## Insulin receptor substrate 2 (IRS2), Homo sapiens (entries 1 to 286 of 573)

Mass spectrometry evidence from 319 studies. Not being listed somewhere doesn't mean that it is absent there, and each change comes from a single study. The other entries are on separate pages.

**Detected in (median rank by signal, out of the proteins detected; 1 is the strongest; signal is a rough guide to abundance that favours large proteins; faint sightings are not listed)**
  anterior lens capsule: rank 750 of 5500 (1 study)
  tumor pericytes: rank 1000 of 5600 (1 study)
  PL-21 cells: rank 1100 of 5700 (1 study)
  metastatic pancreatic ductal adenocarcinoma tumor: rank 1400 of 7000 (1 study)
  A-498 cells: rank 1400 of 5300 (2 studies, 930 to 1800)
  melanoma cells: rank 1600 of 7400 (1 study)
  iPSC-derived retinal pigment epithelium: rank 1800 of 7600 (1 study)
  motor cortex: rank 1200 of 3000 (1 study)
  U1 cells (Homo sapiens with Human immunodeficiency virus 1): rank 1800 of 6400 (1 study)
  RCC4 cells: rank 1800 of 6300 (1 study)
  VCaP cells: rank 1800 of 6300 (2 studies, 1600 to 1900)
  MelJuSo cells: rank 1800 of 6700 (1 study)
  LPS141 cells: rank 1900 of 6600 (1 study)
  QBI-293 cells: rank 2000 of 7000 (1 study)
  ARPE-19 cells: rank 2000 of 6600 (2 studies, 1800 to 2200)
  KM12C cells: rank 2100 of 6800 (1 study)
  KCNR cells: rank 2400 of 8700 (1 study)
  LS180 cells: rank 2700 of 11000 (1 study)
  22Rv1 cells: rank 1900 of 5500 (6 studies, 860 to 4300)
  SIG-M5 cells: rank 2000 of 5800 (1 study)
  THP-1 cells: rank 2000 of 6000 (9 studies, middle half 1700 to 2300)
  HPAC cells: rank 2000 of 6100 (1 study)
  A375R cells: rank 2000 of 5600 (1 study)
  MD55A3 cells: rank 2400 of 7700 (1 study)
  prostate cancer cells: rank 2800 of 9600 (1 study)
  A375 cells: rank 2300 of 6100 (11 studies, middle half 1800 to 2400)
  AsPC-1 cells: rank 1900 of 4000 (3 studies, 1500 to 2600)
  ReN-derived astrocytes: rank 1400 of 2300 (1 study)
  neuroepithelial stem cells: rank 1700 of 3200 (1 study)
  Ewing sarcoma xenograft tumors (Homo sapiens with Mus musculus): rank 2300 of 5600 (1 study)
  THP-1 macrophages (Homo sapiens with Vaccinia virus): rank 2600 of 7200 (1 study)
  iPSC-derived astrocytes (Homo sapiens with JC polyomavirus): rank 2600 of 7600 (1 study)
  A549-hACE2 cells (Homo sapiens with Severe acute respiratory syndrome coronavirus 2): rank 2500 of 6700 (1 study)
  OVSAHO cells: rank 2200 of 5000 (1 study)
  THP-1 macrophages: rank 2300 of 5500 (5 studies, 2000 to 3800)
  RMG-1 cells: rank 1600 of 2500 (1 study)
  NCI-H1568 cells: rank 2600 of 7200 (1 study)
  A549-hACE2 cells: rank 2500 of 6700 (1 study)
  NB4 cells: rank 2500 of 6000 (1 study)
  OCI-AML3 cells: rank 2400 of 5200 (2 studies)
  A673 cells: rank 2600 of 5900 (2 studies, 2200 to 3000)
  temporal cortex: rank 2400 of 4800 (2 studies, 2200 to 2600)
  low-grade serous ovarian carcinoma cell lines: rank 2600 of 5500 (1 study)
  KM12 cells: rank 2300 of 4300 (1 study)
  skin fibroblasts: rank 2700 of 5700 (3 studies, 2200 to 3700)
  prefrontal cortex: rank 3300 of 8500 (1 study)
  HFFF-TERT fibroblasts (Homo sapiens with Human betaherpesvirus 5): rank 3200 of 7800 (1 study)
  intrahepatic cholangiocarcinoma cell lines: rank 1900 of 2700 (1 study)
  luminal progenitor cells: rank 2800 of 5800 (1 study)
  KM12SM cells: rank 3000 of 6700 (1 study)
  EGI-1 cells: rank 2800 of 5800 (1 study)
  articular chondrocytes: rank 3100 of 7200 (1 study)
  adrenal gland: rank 3200 of 6900 (2 studies, 3000 to 3300)
  RERF-LC-KJ cells: rank 2200 of 3300 (1 study)
  D283 Med cells: rank 3700 of 9600 (1 study)
  SH-SY5Y cells: rank 3300 of 7500 (11 studies, middle half 3100 to 4400)
  colon goblet cells: rank 3200 of 6800 (1 study)
  HFFF-TERT fibroblasts (Homo sapiens with human cytomegalovirus): rank 2900 of 5800 (1 study)
  AML cells: rank 3200 of 6600 (1 study)
  HMC3 cells: rank 3500 of 8200 (1 study)
  LX-2 cells: rank 3400 of 7300 (2 studies, 2900 to 3800)
  U937 cells: rank 2800 of 4900 (5 studies, 2100 to 3100)
  subcutaneous adipose tissue: rank 2500 of 3900 (1 study)
  OCI-AML2 cells: rank 3100 of 6100 (1 study)
  SW1463 cells: rank 3700 of 8600 (1 study)
  aortic smooth muscle cells: rank 2900 of 5300 (1 study)
  MM6 cells: rank 3100 of 5900 (1 study)
  A549-ACE2 cells (Homo sapiens with Severe acute respiratory syndrome coronavirus 2): rank 3300 of 6300 (1 study)
  hippocampus: rank 2700 of 4200 (3 studies, 2700 to 3200)
  HEK293 cells: rank 3600 of 7300 (17 studies, middle half 2300 to 4100)
  SUM159PT cells: rank 3400 of 6400 (1 study)
  foreskin fibroblasts: rank 3600 of 7200 (1 study)
  Mast97 cells: rank 4000 of 8700 (1 study)
  cerebral organoids: rank 3400 of 6300 (2 studies, 2300 to 4400)
  perirhinal cortex: rank 3000 of 4900 (1 study)
  Mono-Mac-6 cells: rank 3300 of 6000 (1 study)
  patient-derived glioblastoma cells: rank 2700 of 4100 (1 study)
  ML-2 cells: rank 3300 of 5800 (1 study)
  A549 cells: rank 3700 of 7400 (14 studies, middle half 3400 to 4800)
  LM2 cells: rank 3700 of 7400 (1 study)
  HK-2 cells: rank 2900 of 4600 (2 studies, 2700 to 3200)
  Hep3B2.1-7 cells: rank 3500 of 6600 (1 study)
  PLB-985 cells: rank 3300 of 5900 (1 study)
  granulosa cells: rank 3300 of 5700 (1 study)
  liver spheroids: rank 3400 of 5900 (1 study)
  HEK293A cells: rank 2900 of 4400 (1 study)
  Huh7 cells: rank 4000 of 8600 (2 studies, 2500 to 5600)
  A549-ACE2 cells: rank 3500 of 6300 (1 study)
  germinal vesicle oocytes: rank 3400 of 6000 (1 study)
  Ewing sarcoma cells: rank 3800 of 7300 (1 study)
  dermal fibroblasts: rank 3400 of 5900 (5 studies, 2200 to 5300)
  hippocampal graft (Homo sapiens with Mus musculus): rank 3900 of 7600 (1 study)
  HCT116 cells: rank 4200 of 9000 (3 studies, 4100 to 4600)
  dentate gyrus: rank 3100 of 4900 (1 study)
  bronchial epithelial cells: rank 3300 of 5500 (1 study)
  fibroblasts (Homo sapiens with human cytomegalovirus): rank 3700 of 6600 (1 study)
  HUVEC-CS cells: rank 3500 of 5900 (1 study)
  substantia nigra: rank 3200 of 5000 (2 studies)
  colon organoids: rank 3900 of 7500 (1 study)
  MCF7 cells: rank 4300 of 8900 (1 study)
  HK-2 cells (Homo sapiens with Severe acute respiratory syndrome coronavirus 2): rank 3000 of 4300 (1 study)
  bronchoalveolar lavage fluid: rank 3100 of 4600 (1 study)
  colorectal cancer organoids: rank 3600 of 6200 (1 study)
  SKM-1 cells: rank 3600 of 6000 (1 study)
  SK-MEL-28 cells: rank 4900 of 11000 (1 study)
  HT-29 cells: rank 4600 of 9400 (2 studies, 4300 to 4800)
  OCI-AML5 cells: rank 3600 of 5900 (1 study)
  CA1 region of hippocampus: rank 3400 of 5300 (1 study)
  mesangial cells: rank 3900 of 6800 (1 study)
  SK-MEL-239 cells: rank 3200 of 4700 (1 study)
  SW1990 cells: rank 4000 of 7000 (1 study)
  white matter: rank 4000 of 6900 (1 study)
  MDA-MB-231 cells: rank 3900 of 6500 (10 studies, middle half 3400 to 4200)
  urothelial cells (Homo sapiens with BK polyomavirus): rank 4200 of 7500 (1 study)
  placenta barrier model: rank 4000 of 7000 (1 study)
  MAST109 cells: rank 4500 of 8700 (1 study)
  embryoid bodies: rank 4100 of 7200 (1 study)
  KM12L4a cells: rank 3600 of 5600 (1 study)
  HaCaT cells (Homo sapiens with Human alphaherpesvirus 1): rank 3900 of 6600 (1 study)
  cortical organoids: rank 3400 of 4900 (1 study)
  pancreatic cancer cells: rank 3800 of 6300 (1 study)
  SNU-423 cells: rank 3900 of 6600 (1 study)
  cerebral cortex: rank 3600 of 5500 (1 study)
  SW620 cells: rank 4000 of 6800 (3 studies, 4000 to 4100)
  sperm: rank 4000 of 6800 (2 studies, 3200 to 4800)
  NB1 cells: rank 4500 of 8300 (2 studies, 2600 to 6400)
  bronchial epithelial cells (Homo sapiens with Severe acute respiratory syndrome coronavirus 2): rank 3600 of 5400 (1 study)
  brain: rank 3700 of 5700 (2 studies, 3200 to 4200)
  glioblastoma cells: rank 4200 of 7200 (3 studies, 3800 to 5600)
  H441 cells: rank 4300 of 7700 (2 studies, 4200 to 4400)
  HEK293T cells: rank 4200 of 7200 (2 studies, 3300 to 5100)
  bronchial epithelial cells (Homo sapiens with Severe acute respiratory syndrome-related coronavirus): rank 3600 of 5400 (1 study)
  urothelial cells: rank 4300 of 7500 (1 study)
  glioma stem cells: rank 4600 of 8500 (2 studies, 4500 to 4800)
  SNU-C5 cells (Homo sapiens with Escherichia coli): rank 4800 of 9100 (1 study)
  SNU-C5 cells: rank 4500 of 8000 (1 study)
  SK-MEL-147 cells: rank 4500 of 8000 (1 study)
  transplanted colon organoids: rank 4100 of 6700 (1 study)
  Merkel cell carcinoma xenograft tumor (Homo sapiens with Mus musculus): rank 5200 of 11000 (1 study)
  iPSC-derived astrocytes: rank 4200 of 6900 (3 studies, 4200 to 4600)
  pancreatic neuroendocrine neoplasm: rank 4300 of 7000 (1 study)
  lung: rank 5100 of 9800 (2 studies, 3700 to 6500)
  MOLM-13 cells: rank 4500 of 7600 (2 studies, 3800 to 5200)
  A549 cells (Homo sapiens with Simian adenovirus Y25 with Severe acute respiratory syndrome coronavirus 2): rank 4200 of 6400 (1 study)
  MCF10A cells: rank 4800 of 8400 (2 studies, 3400 to 6300)
  HEK293 Flp-In cells: rank 4800 of 8400 (1 study)
  SW480 cells: rank 4800 of 8200 (4 studies, 3200 to 5500)
  K562 cells: rank 4700 of 7900 (4 studies, 4100 to 5700)
  pancreatic islets: rank 4400 of 6900 (1 study)
  K029A cells: rank 4300 of 6600 (1 study)
  HaCaT cells: rank 4400 of 6600 (1 study)
  MDA-MB-468 cells: rank 5700 of 11000 (1 study)
  cultured breast cell line: rank 4500 of 6900 (1 study)
  GP2d cells: rank 4500 of 6700 (1 study)
  TT cells: rank 4900 of 8100 (1 study)
  SK-N-BE(2) cells: rank 4800 of 7600 (1 study)
  SK-MEL-2 cells: rank 4500 of 6600 (1 study)
  WM239A cells: rank 4800 of 7200 (1 study)
  BE(2)-C cells: rank 4900 of 7400 (1 study)
  HFFF2 cells (Homo sapiens with Human betaherpesvirus 5): rank 4700 of 6800 (1 study)
  MM.1S cells: rank 4800 of 7000 (3 studies, 3700 to 5100)
  NCI-H1975 cells: rank 5200 of 7900 (1 study)
  EBC-1 cells: rank 4900 of 7100 (1 study)
  embryonic stem cells: rank 5600 of 9200 (2 studies, 5000 to 6300)
  valve interstitial cells: rank 5200 of 7600 (1 study)
  Flp-In T-REx 293 cells: rank 5500 of 8300 (1 study)
  mesenchymal stem cells: rank 5200 of 7500 (1 study)
  1321N1 cells: rank 6300 of 11000 (1 study)
  induced pluripotent stem cells: rank 5400 of 7900 (5 studies, 4500 to 6300)
  A431 cells: rank 5400 of 7900 (1 study)
  NALM-6 cells: rank 5700 of 8100 (1 study)
  colorectal tumor: rank 6500 of 10000 (1 study)
  iPSC-derived cardiomyocytes: rank 7300 of 11000 (1 study)

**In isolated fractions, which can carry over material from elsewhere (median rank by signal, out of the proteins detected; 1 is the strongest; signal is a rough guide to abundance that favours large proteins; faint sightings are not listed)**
  angular gyrus, sarkosyl-insoluble fraction: rank 1000 of 7500 (1 study)
  iPSC-derived motor neurons, synaptosomes: rank 840 of 3300 (1 study)

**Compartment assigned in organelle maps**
  nucleus (UniProt gives cytoplasm and cytosol): CFBE41o- cells
  cytosol: A549 cells
  cytosol, including cytoskeleton: HCC827 cells

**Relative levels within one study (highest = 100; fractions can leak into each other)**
  bone cancer cell lines 100, kidney cancer cell lines 86, prostate cancer cell lines 45, skin cancer cell lines 39, down to soft tissue cancer cell lines 9
  HCC1143 cells 100, HCC38 cells 21, SUM149PT cells 19, BT-20 cells 17, down to T47D cells 10
  HCC1599 cells 100, MDA-MB-231 cells 95, MDA-MB-468 cells 68, SUM185PE cells 56, down to MDA-MB-453 cells 38
  foreskin fibroblasts 100, embryoid bodies 68, induced pluripotent stem cells 54
  PL-21 cells 100, SIG-M5 cells 39, OCI-AML3 cells 31, NB4 cells 27, down to UT-7 cells 1
  A375 cells 100, SK-MEL-3 cells 91, G-361 cells 36, SK-MEL-1 cells 30, down to RPMI-7951 cells 5
  MHH-CALL-4 cells 100, COG-LL-355h cells 97, TMD5 cells 93, ALL-SIL cells 76, down to PEER cells 13
  SNU-182 cells 100, PH5CH hepatocytes 40, PLC/PRF/5 cells 19, Hep3B cells 17, down to HuH-6 cells 2
  LPS141 cells 100, SK-MEL-2 cells 23, SK-MEL-147 cells 16, NCI-H1975 cells 11, down to BLM cells 4
  HPAC cells 100, AsPC-1 cells 72, SW1990 cells 26, Panc 10.05 cells 12, down to MIA PaCa-2 cells 1
  SNU-182 cells 100, PH5CH cells 39, PH5CH-LTm cells 39, PH5CM-LTb1 cells 35, down to Huh-6 cells 2
  OVSAHO cells 100, NIH:OVCAR-3 cells 22, JHOC-5 cells 11, IGROV1 cells 7
  NOMO-1 cells 100, K562 cells 7, MOLM-16 cells 6

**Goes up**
  auranofin vs untreated control [human A375 melanoma cells]: 1.6-fold (n=3)
  gemcitabine plus JNK-IN-8 vs gemcitabine alone [human A375 melanoma cells]: 1.6-fold (n=3)
  vemurafenib (24 h) vs untreated [human A375 melanoma cells]: 1.7-fold (n=3)
  riboflavin-deficient vs 1 µM riboflavin medium, 144 h [human A375 melanoma cells]: 1.6-fold (n=5)
  NS1 G184R vs NS1 G184 virus (F103/M106 background) [human A549 cells]: quantified only in FM G184R (n=6)
  NS1 G184R vs NS1 G184 virus (dsRNA-binding mutant, F103/M106 background) [human A549 cells]: 2.8-fold (n=6)
  RTCB knockout vs non-targeting control, both pre-treated with interferon alpha [human A549 lung adenocarcinoma cells pre-treated with interferon alpha]: quantified only in RTCB KO (n=4)
  dexamethasone (1 µM, 48 h) vs untreated [human A549 lung adenocarcinoma cells]: 2.8-fold (n=4)
  tubercidin vs DMSO, SARS-CoV infected [human A549-ACE2 cells]: 1.5-fold (n=4)
  adrenocortical tumour vs normal adrenal tissue [adrenal gland tissue from children]: 1.9-fold (n=32)
  covalent PIN1 inhibitor CL41 vs DMSO [cultured human cells]: 1.9-fold (n=2)
  covalent PIN1 inhibitor CL71 vs DMSO [cultured human cells]: 1.5-fold (n=2)
  covalent PIN1 inhibitor CL74 vs DMSO [cultured human cells]: 1.4-fold (n=2)
  rosiglitazone vs solvent control [adipocytes differentiated in culture from stromal vascular fraction cells of human subcutaneous adipose tissue]: 2-fold (n=7)
  menadione vs untreated [human DU145 prostate cancer cells]: 4.2-fold (n=4)
  embryoid body differentiation vs undifferentiated stem cells [embryoid bodies differentiated from human H9 embryonic stem cells vs human H9 embryonic stem cells]: 1.5-fold (n=3)
  orthochromatic stage vs polychromatophilic stage [FACS-sorted erythroid cells from in vitro differentiation of human CD34+ hematopoietic stem and progenitor cells]: 1.6-fold (n=4)
  Sendai virus (6 h) vs uninfected [human fibroblast cells]: 1.5-fold (n=2)
  Sendai virus (8 h) vs uninfected [human fibroblast cells]: 1.8-fold (n=2)
  5 µM FRB56 vs untreated [patient-derived GNS166 glioma stem cells cultured as adherent neural stem cell cultures]: 1.6-fold (n=4)
  BRG1 knockout after 8 months vs early time point [human HCT116 colorectal cancer cells]: 1.6-fold (n=2)
  auxin-induced UPF1 depletion (15 h) vs DMSO [human HCT116 cells with auxin-inducible degron-tagged UPF1]: 1.9-fold (n=5)
  auxin-induced UPF1 depletion (18 h) vs DMSO [human HCT116 cells with auxin-inducible degron-tagged UPF1]: 1.7-fold (n=5)
  auxin-induced UPF1 depletion (24 h) vs DMSO [human HCT116 cells with auxin-inducible degron-tagged UPF1]: 2.3-fold (n=4)
  KRAS G12D vs wild-type KRAS expression [human HEK293 Flp-In T-REx cells with tetracycline-induced KRAS-APEX2 fusion]: 1.7-fold (n=3)
  hypoxia (1% O2, 1 week) vs normoxia (21% O2) [human HEK293 wild-type cells]: 3.5-fold (n=3)
  doxycycline-induced AFG3L2 E408Q vs uninduced (DMSO) [human HEK cells with inducible His-tagged AFG3L2]: 1.6-fold (n=5)
  doxycycline-induced SPG7 E409Q vs uninduced (DMSO) [human HEK cells with inducible His-tagged SPG7]: 2-fold (n=5)
  HNF4A DNA-binding domain deletion vs wild type, at day 16 [immature hepatocytes (day 16 of differentiation) derived from human embryonic stem cells]: 5.5-fold (n=4)
  elesclomol with CuCl2 vs vehicle (DMSO) [human HT-1080 fibrosarcoma cells]: 1.3-fold (n=3)
  RSL3 vs vehicle (DMSO) [human HT-1080 fibrosarcoma cells]: 1.4-fold (n=3)
  NCGC-6782 (1 µM, 24 h) vs DMSO [human HT-1080 cells]: 6.4-fold (n=4)
  PHD2 and GSTP1 double knockout vs control [human HT29 colorectal cancer cells]: 3-fold (n=3)
  10 mM FAC vs untreated [human Huh7 hepatoma cells]: 1.5-fold (n=4)
  10 mM FAC with copper vs untreated [human Huh7 hepatoma cells]: 1.9-fold (n=4)
  replicative senescent vs proliferative [NP-40-insoluble fraction of human IMR90 lung fibroblasts]: 2.1-fold (n=4)
  Inflachromene (5 days) vs untreated [proliferative early-passage human IMR90 lung fibroblasts]: 1.6-fold (n=3)
  DMAG-17 (3 days) vs untreated [proliferative early-passage human IMR90 lung fibroblasts]: 3.8-fold (n=3)
  hydrogen peroxide (2 h, lysed 24 h later) vs untreated [proliferative early-passage human IMR90 lung fibroblasts]: 3.1-fold (n=3)
  replicative senescence vs proliferative, both treated with 8 uM Bortezomib for 4 h [human IMR90 lung fibroblasts]: 1.6-fold (n=4)
  Torin vs untreated, in quintuple ER-phagy receptor knockout [day-12 induced neurons derived from human H9 embryonic stem cells]: 1.7-fold (n=3)
  day 14 of neuronal induction vs undifferentiated iPSCs [human iPSC-derived cells carrying doxycycline-inducible NGN2, cultured feeder-free]: 1.5-fold (n=3)
  chronic BRAF-inhibitor resistant vs parental, both DMSO-treated [human K029A melanoma cells]: 5.3-fold (n=3)
  25% cell-free amniotic fluid vs serum-free medium alone [human LX2 hepatic stellate cells]: 1.5-fold (n=3)
  TR-57 (150 nM, 48 h) vs DMSO vehicle [human MDA-MB-231 triple-negative breast cancer cells]: 1.6-fold (n=11)
  IFN-γ (48 h) vs no IFN-γ, both with negative control siRNA [human NCI-H1944 lung adenocarcinoma cells]: 1.3-fold (n=3)
  IFN-γ (48 h) vs no IFN-γ, both with PTP4A1 siRNA [human NCI-H1944 lung adenocarcinoma cells]: 1.7-fold (n=3)
  BCL2 inhibitor (72 h) vs DMSO [human high-grade serous ovarian cancer cells]: 1.5-fold (n=3)
  day 59 duct-like organoids vs day 13 pancreatic progenitors [pancreatic cells differentiated in vitro from human embryonic stem cell line HUES8]: 3.8-fold (n=3)
  5 uM brequinar (24 h) vs DMSO [human PaTu-8988T pancreatic cancer cells]: 2-fold (n=3)
  compound T (48 h) vs DMSO [human PC3 cells]: quantified only in PC3 T (n=3)
  10 µM TBBPA vs DMSO (4 days) [in vitro differentiated human SGBS adipocytes]: 1.6-fold (n=4)
  10 µM TCBPA vs DMSO (4 days) [in vitro differentiated human SGBS adipocytes]: 1.5-fold (n=4)
  FT671 vs DMSO, undifferentiated [human SH-SY5Y neuroblastoma cells]: 1.5-fold (n=3)
  retinoic acid then retinoic acid plus TPA in 10% FBS for 6 days vs undifferentiated [human SH-SY5Y neuroblastoma cells]: 1.6-fold (n=3)
  SW620 vs SW480 cells [human SW620 colorectal adenocarcinoma cells vs human SW480 colorectal adenocarcinoma cells]: 1.6-fold (n=3)
  Pladienolide B (1.5 nM, 48 h) vs untreated [human SW620 colorectal adenocarcinoma cells]: 1.4-fold (n=3)
  10 µM ALGERNON (72 h) vs untreated [human U251 glioblastoma cells]: 2.2-fold (n=3)
  temozolomide for 6 days vs untreated [human U251 glioblastoma cells under continuous temozolomide treatment]: 2.1-fold (n=5)
  temozolomide for 10 days vs untreated [human U251 glioblastoma cells under continuous temozolomide treatment]: 1.6-fold (n=5)
  TBXT-inhibiting DARPin D4 vs control DARPin E3_5, both with non-targeting sgRNA [human UM-Chor1 chordoma cells expressing Cas9]: 2.5-fold (n=3)
  TBXT-inhibiting DARPin D4 vs control DARPin E3_5, both with IGFBP3 knockout [human UM-Chor1 chordoma cells expressing Cas9]: 2.2-fold (n=3)

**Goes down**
  A922500 (DGAT1 inhibitor, 72 h) vs untreated [human A375 melanoma cells]: 1.6-fold (n=3)
  CR-1-31-B (10 nM, 36 h) vs DMSO [BRAF-inhibitor-resistant human A375R melanoma cells selected with PLX4032]: 1.9-fold (n=4)
  bleomycin (60 ug/mL, 72 h) vs DMSO control [human A549 lung adenocarcinoma cells]: 2.4-fold (n=5)
  A. baumannii outer membrane vesicles (100 μg/ml, 3 h) vs PBS [human A549 lung epithelial cells]: 1.4-fold (n=5)
  cisplatin vs dimethylformamide vehicle [human A549 lung carcinoma cells]: 1.6-fold (n=5)
  doxycycline-induced EWSR1-FLI1 knockdown vs untreated [human A673 Ewing sarcoma cells with doxycycline-inducible EWSR1-FLI1 shRNA]: 2.6-fold (n=3)
  shRPL3 with RPL3L expression vs parental RPL3-expressing cells, both with doxycycline for 8 days [human AC16 cardiomyocyte cell line cells]: 1.6-fold (n=3)
  TGS1 knockdown vs control shRNA [human acute myeloid leukaemia cells]: 1.6-fold (n=3)
  osteogenic induction for 14 days vs growth medium (day 0), control shRNA cells [human ASC/TERT1 adipose-derived mesenchymal stem cells carrying a control shRNA vector]: 2-fold (n=3)
  day 25 vs day 0 of differentiation [human cerebral organoids derived from stem cells]: 1.7-fold (n=4)
  day 43 vs day 0 of differentiation [human cerebral organoids derived from stem cells]: 3-fold (n=4)
  30 days of differentiation vs undifferentiated stem cells [human neocortex-derived neuroepithelial stem cell cultures]: 2.3-fold (n=3)
  60 days of differentiation vs undifferentiated stem cells [human neocortex-derived neuroepithelial stem cell cultures]: 2.4-fold (n=3)
  90 days of differentiation vs undifferentiated stem cells [human neocortex-derived neuroepithelial stem cell cultures]: 2.2-fold (n=3)
  120 days of differentiation vs undifferentiated stem cells [human neocortex-derived neuroepithelial stem cell cultures]: 5.7-fold (n=2)
  doxycycline-induced EWSR1-FLI1 knockdown vs untreated [human EW-22 Ewing sarcoma cells with doxycycline-inducible EWSR1-FLI1 shRNA]: 2.7-fold (n=3)
  doxycycline-induced EWSR1-ERG knockdown vs untreated [human EW-3 Ewing sarcoma cells with doxycycline-inducible EWSR1-ERG shRNA]: 2.3-fold (n=3)
  doxycycline-induced EWSR1-FLI1 knockdown vs untreated [human EW-7 Ewing sarcoma cells with doxycycline-inducible EWSR1-FLI1 shRNA]: 1.6-fold (n=3)
  E326K GCase overexpression vs empty vector [human Flp-In T-REx HEK293 cells inducibly expressing V5-FLAG-tagged GCase or empty vector]: 1.6-fold (n=2)
  L444P GCase overexpression vs empty vector [human Flp-In T-REx HEK293 cells inducibly expressing V5-FLAG-tagged GCase or empty vector]: 1.4-fold (n=2)
  MRPS27 knockout vs wild type [human HEK293 cells]: 1.7-fold (n=4)
  MG132 vs DMSO in complete medium [human HEK293T cells]: 1.9-fold (n=4)
  MLN4924 vs DMSO in complete medium [human HEK293T cells]: 2.2-fold (n=4)
  MG132 vs DMSO in cysteine-free medium [human HEK293T cells]: 1.9-fold (n=4)
  MLN4924 vs DMSO in cysteine-free medium [human HEK293T cells]: 1.6-fold (n=4)
  PNPLA3-I148M vs wild-type PNPLA3 [human Hep3B hepatoma cells with endogenous PNPLA3 (HiBiT-tagged)]: 1.7-fold (n=8)
  PNPLA3-I148M vs wild-type PNPLA3, both treated with oleic acid for 16 h [human Hep3B hepatoma cells with endogenous PNPLA3 (HiBiT-tagged)]: 1.4-fold (n=8)
  narciclasine (24 h) vs DMSO [human HMC3 microglial cells]: 1.6-fold (n=3)
  day 2 vs day 0 of neuronal differentiation [H9 human embryonic stem cells differentiating into induced neurons by NGN2 induction]: 1.4-fold (n=2)
  day 4 vs day 0 of neuronal differentiation [H9 human embryonic stem cells differentiating into induced neurons by NGN2 induction]: 1.4-fold (n=2)
  day 6 vs day 0 of neuronal differentiation [H9 human embryonic stem cells differentiating into induced neurons by NGN2 induction]: 1.3-fold (n=2)
  HSV-1 (MOI 0.1, 5 days) vs mock infection [human iPSC-derived (KOLF2.1J) neurons differentiated for 21 days]: 1.9-fold (n=3)
  HSV-1 (MOI 1, 5 days) vs mock infection [human iPSC-derived (KOLF2.1J) neurons differentiated for 21 days]: 2-fold (n=3)